**Itga6 (Integrin subunit alpha 6) in Rattus norvegicus [G3V667]**

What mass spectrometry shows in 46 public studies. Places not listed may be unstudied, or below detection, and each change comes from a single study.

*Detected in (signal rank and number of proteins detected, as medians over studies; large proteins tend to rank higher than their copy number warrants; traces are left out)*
Sertoli cells | #85 of 4400 (1 study)
spinal cord | #460 of 6700 (2 studies, 220 to 700)
trigeminal ganglion | #490 of 4800 (1 study)
biotube graft | #310 of 1600 (1 study)
submandibular gland | #570 of 4700 (1 study)
primitive heart tube | #920 of 7100 (1 study)
glomerulus | #890 of 6200 (1 study)
cochlea | #550 of 2000 (1 study)
kidney | #1000 of 6200 (4 studies, 660 to 1800)
prostate | #820 of 3900 (1 study)
blood | #490 of 1400 (1 study)
kidney tubules | #1000 of 5900 (1 study)
left ventricle | #1200 of 5400 (1 study)
right atrium | #1400 of 5700 (1 study)
right ventricle | #1400 of 5300 (1 study)
left atrium | #1400 of 5600 (1 study)
heart left ventricle | #1100 of 3300 (4 studies, 400 to 1600)
hippocampus | #1700 of 6800 (4 studies, 1600 to 3100)
R28 cells | #1400 of 4200 (1 study)
neurointermediate lobe of pituitary | #1900 of 7400 (2 studies, 1700 to 2200)
heart | #1800 of 5500 (4 studies, 800 to 2500)
heart primordium | #2200 of 7200 (1 study)
lung | #2200 of 7600 (2 studies, 1900 to 2600)
nucleus accumbens | #2100 of 5900 (2 studies, 1600 to 2500)
frontal cortex | #2100 of 5800 (2 studies, 1200 to 3000)
ovary | #1400 of 2400 (1 study)
colon | #1200 of 1800 (1 study)
neocortex | #1600 of 3300 (1 study)
cardiomyocytes | #2100 of 4700 (2 studies, 2100 to 2200)
medial prefrontal cortex | #2300 of 4500 (1 study)
medial amygdala | #2600 of 4500 (1 study)
skeletal muscle | #2400 of 3400 (1 study)
atrial cardiomyocytes | #2800 of 4400 (1 study)

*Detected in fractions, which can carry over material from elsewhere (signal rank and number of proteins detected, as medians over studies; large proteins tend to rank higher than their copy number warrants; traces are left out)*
L6 myoblasts, membranes | #74 of 6200 (1 study)
frontal cortex, synaptosomes | #1000 of 6700 (1 study)

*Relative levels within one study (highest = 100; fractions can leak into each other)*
kidney 100, lung 42, skeletal muscle 23, testis 10
microvascular fragment spheroids 100, angiotumoroids 23

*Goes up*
angiotumoroids of primary rat breast tumor cells co-cultured with adipose-derived microvascular fragments in low-attachment culture vs spheroids of primary rat breast tumor cells grown in low-attachment culture | angiotumoroid (tumor cells plus microvascular fragments) vs tumor cell spheroid | quantified only in Angiotumoroid (n=4)
hippocampus of 8.5-month-old male rats | NHE6 knockout vs wild type | 1.3× (n=7)

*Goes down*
angiotumoroids of primary rat breast tumor cells co-cultured with adipose-derived microvascular fragments in low-attachment culture vs spheroids of rat adipose-derived microvascular fragments grown in low-attachment culture | angiotumoroid (tumor cells plus microvascular fragments) vs microvascular fragment spheroid | 4.4× (n=4)
membrane-enriched fraction of rat L6 myoblast cell line differentiated into myotubes | 7-day myotubes vs undifferentiated myoblasts | 2.3× (n=3)
primary cells from DMBA-induced mammary tumours of female Wistar rats, expanded in culture | 3D spheroid culture vs 2D monolayer culture | 2× (n=5)

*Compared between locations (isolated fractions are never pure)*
femoral bone tissue of rats | defect callus with scaffold vs contralateral bone, diabetic rats, 21 days | 1.5× lower (n=4)
Rattus norvegicus | kidney vs liver | quantified only in kidney (n=3)
Rattus norvegicus | lung vs kidney | 2.6× lower (n=4)
Rattus norvegicus | leg muscle vs kidney | 3.8× lower (n=4)
Rattus norvegicus | testis vs kidney | 9.4× lower (n=4)

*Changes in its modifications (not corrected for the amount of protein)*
S1064 phosphorylation (G3V667): differentiated rat L6 myotubes | TPA vs untreated | 29× higher (n=3)
S1064 phosphorylation (G3V667): differentiated rat L6 myotubes | hyperosmotic stress vs untreated | 6.8× higher (n=3)